# Probable glutathione S-transferase gst-36 (gst-36) in Caenorhabditis elegans

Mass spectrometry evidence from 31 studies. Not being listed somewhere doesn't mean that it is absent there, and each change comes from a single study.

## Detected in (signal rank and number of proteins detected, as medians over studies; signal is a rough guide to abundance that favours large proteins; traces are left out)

  dauer larva; rank 340 of 3100 (1 study)
  L4 larva; rank 570 of 3800 (2 studies, 390 to 750)
  whole animal; rank 610 of 4300 (5 studies, 220 to 840)
  whole body; rank 660 of 5100 (9 studies, middle half 480 to 740)
  young adult; rank 660 of 4900 (3 studies, 380 to 1000)
  adult worm; rank 450 of 2100 (1 study)
  larva; rank 580 of 3300 (1 study)
  whole worm; rank 440 of 1400 (1 study)
  intestine; rank 540 of 2100 (1 study)
  whole organism; rank 780 of 4100 (6 studies, 390 to 1600)
  gravid adult; rank 990 of 3400 (1 study)
  gonad; rank 1100 of 2500 (1 study)

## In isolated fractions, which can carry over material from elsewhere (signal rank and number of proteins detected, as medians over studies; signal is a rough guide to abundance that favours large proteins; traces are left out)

  whole-animal lysate, soluble fraction; rank 550 of 4000 (1 study)
  whole-animal lysate, insoluble fraction; rank 620 of 2700 (1 study)

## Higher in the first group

  single whole adult Caenorhabditis elegans worms; adult day 10 vs adult day 1: 2.5× (n=10)
  single whole adult Caenorhabditis elegans worms; adult day 5 vs adult day 1: 2× (n=11)
  insoluble fraction of lysate from non-synchronized hsp-17 deletion Caenorhabditis elegans heated at 37 °C; added Sip1 vs no added chaperone: 3.2× (n=4)

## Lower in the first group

  whole daf-2(e1370) mutant Caenorhabditis elegans larvae; L3 larvae (exiting dauer) vs dauer larvae: 2.3× (n=3)

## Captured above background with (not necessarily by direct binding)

  immunoprecipitates from wild-type Caenorhabditis elegans at day 5 of adulthood; anti-Lys48-linked polyubiquitin IP vs anti-FLAG control IP: quantified only in K48 polyUb IP (n=3)
  anti-GFP immunoprecipitates from Caenorhabditis elegans animals; ENDU-2::EGFP pull-down vs control pull-down: quantified only in ENDU-2 IP (n=2)

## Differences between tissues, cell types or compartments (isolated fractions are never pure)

  Caenorhabditis elegans; gonad vs intestine, single-worm tissue: 6.5× lower (n=6)
  Caenorhabditis elegans; gonad vs intestine, tissue pooled from five worms: 14× lower (n=4)
  Caenorhabditis elegans; gonad vs intestine: 8.3× lower (n=3)